**ASD1 (Alpha-L-arabinofuranosidase 1), Arabidopsis thaliana [Q9SG80]**

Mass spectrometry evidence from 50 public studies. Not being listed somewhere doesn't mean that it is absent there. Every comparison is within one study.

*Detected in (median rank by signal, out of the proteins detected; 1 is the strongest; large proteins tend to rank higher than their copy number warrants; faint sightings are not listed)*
* seed  no. 600 of 4400 (2 studies, 520 to 670)
* dry seed  no. 600 of 2800 (1 study)
* mature pollen  no. 740 of 3700 (1 study)
* root  no. 940 of 4800 (7 studies, 410 to 2900)
* leaf epidermis (Arabidopsis thaliana with Fusarium graminearum)  no. 1000 of 3600 (1 study)
* leaf epidermis  no. 1100 of 3700 (1 study)
* leaf  no. 1200 of 3000 (8 studies, middle half 1000 to 1400)
* seedling  no. 1500 of 4500 (16 studies, middle half 1000 to 1700)
* shoot  no. 1900 of 4400 (5 studies, 1500 to 3100)
* whole plant  no. 2100 of 4600 (5 studies, 1400 to 3400)
* rosette  no. 2400 of 4000 (2 studies, 1600 to 3300)

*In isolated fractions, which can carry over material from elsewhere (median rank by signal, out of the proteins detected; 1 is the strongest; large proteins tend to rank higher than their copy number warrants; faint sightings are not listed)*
* leaf apoplast, apoplastic fluid (Arabidopsis thaliana with Albugo laibachii)  no. 67 of 2000 (1 study)
* leaf, apoplastic fluid  no. 71 of 1300 (1 study)
* leaf apoplast, apoplastic fluid (Arabidopsis thaliana with Albugo candida)  no. 140 of 2000 (1 study)
* leaf apoplast, apoplastic fluid  no. 120 of 1400 (2 studies, 29 to 200)
* seed, polysomes  no. 490 of 5300 (1 study)
* rosette, apoplast  no. 200 of 820 (1 study)
* leaf, cell wall  no. 600 of 2300 (1 study)
* seed, monosomes  no. 1100 of 6300 (1 study)
* hypocotyl, cytosol  no. 840 of 2900 (1 study)

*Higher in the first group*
* 10 mM KNO3 vs 1 mM KNO3, in Col-0 wild type, in roots of 11-day-old Arabidopsis thaliana seedlings: 3.5× (n=4)
* 10 mM KNO3 vs 1 mM KNO3, in nlp7 mutant, in roots of 11-day-old Arabidopsis thaliana seedlings: 2.4× (n=4)
* 10 mM KNO3 vs 1 mM KNO3, in anac mutant, in roots of 11-day-old Arabidopsis thaliana seedlings: 3.6× (n=3)
* Cvi-0 vs Col-0, imbibed seeds, monosomal fraction, in seeds of Arabidopsis thaliana accession Cvi-0 vs seeds of Arabidopsis thaliana accession Col-0: 1.7× (n=3)
* bpg2-2 mutant vs wild type, in 3-day-old Arabidopsis thaliana seedlings: 1.8× (n=3)
* bpg2 mutant with heterozygous uS10c deletion vs wild type, in 3-day-old Arabidopsis thaliana seedlings: 2.1× (n=3)
* carbon starvation vs control with carbon, in Arabidopsis thaliana Col-0 plants: 8.8× (n=4)
* carbon starvation vs control with carbon, in atg5 knockout, in Arabidopsis thaliana plants: 8.2× (n=4)
* carbon starvation vs control with carbon, in atg7 knockout, in Arabidopsis thaliana plants: 8.6× (n=4)
* carbon starvation vs control with carbon, in atg8 nine-gene mutant, in Arabidopsis thaliana plants: 10× (n=4)

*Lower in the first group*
* 24 h high light vs control light, wild type, in leaves of five-week-old Arabidopsis thaliana plants: 1.5× (n=3)
* G. diazotrophicus PAL5 volatiles (21 days) vs no volatiles, in roots of Arabidopsis thaliana seedlings: 1.9× (n=3)
* proUBQ10::sfGFP-MfnG (OMY-producing) vs wild type, in roots of 14-day-old Arabidopsis thaliana seedlings grown on MS Gelzan plates: 2.1× (n=3)
* cold acclimation vs non-acclimated, in apoplastic cell wall-associated proteins extracted with CaCl2 from rosettes of Arabidopsis thaliana accession Col-0: 2× (n=4)
* 72 h white light vs 0 h (etiolated), in whole seedlings of Arabidopsis thaliana Col-0 grown 3 days in the dark: 2.1× (n=3)
* 150 mM NaCl for 2 days vs untreated, in Col-0, in seedlings of Arabidopsis thaliana Col-0: 1.8× (n=3)
* proUBQ10::sfGFP-MfnG (OMY-producing) vs wild type, in shoots of 14-day-old Arabidopsis thaliana seedlings grown on MS Gelzan plates: 1.6× (n=3)
* nitrogen starvation vs control with nitrogen, in Arabidopsis thaliana Col-0 plants: 1.7× (n=4)

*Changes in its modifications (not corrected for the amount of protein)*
* K392 ubiquitination (K-ε-GG) (Q9SG80): dexamethasone (10 µM, 6 h, VND7 induction) vs mock, in VND7-VP16-GR line, in 10-day-old Arabidopsis thaliana seedlings: quantified only in VND7 DEX (n=4)